== ZMO0220 Ferredoxin, Zymomonas mobilis ==

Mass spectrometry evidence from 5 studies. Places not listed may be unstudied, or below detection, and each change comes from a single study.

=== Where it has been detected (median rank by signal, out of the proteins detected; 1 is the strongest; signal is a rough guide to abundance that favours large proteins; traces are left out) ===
  cultured cells: #240 of 1500 (5 studies, 240 to 330)

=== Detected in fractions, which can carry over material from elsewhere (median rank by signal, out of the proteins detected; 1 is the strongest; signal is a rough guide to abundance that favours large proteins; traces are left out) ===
  cultured cells, culture medium: #280 of 1200 (1 study)

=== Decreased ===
  cellobiose-adapted growth vs glucose growth — cell pellets of Zymomonas mobilis ZM4 expressing Caulobacter crescentus glycosyl hydrolase GH3 — 1.7-fold (n=3)
  cellobiose-adapted growth vs glucose growth — extracellular fraction (culture supernatant) of Zymomonas mobilis ZM4 expressing Caulobacter crescentus glycosyl hydrolase GH3 — 2.4-fold (n=3)
  aerobic vs anaerobic growth, rich medium, stationary phase — Zymomonas mobilis ZM4 cells grown in rich medium with glucose — 1.8-fold (n=3)
  minimal vs rich medium, anaerobic, growth phase — Zymomonas mobilis ZM4 cells grown in minimal medium with glucose vs Zymomonas mobilis ZM4 cells grown in rich medium with glucose — 1.7-fold (n=3)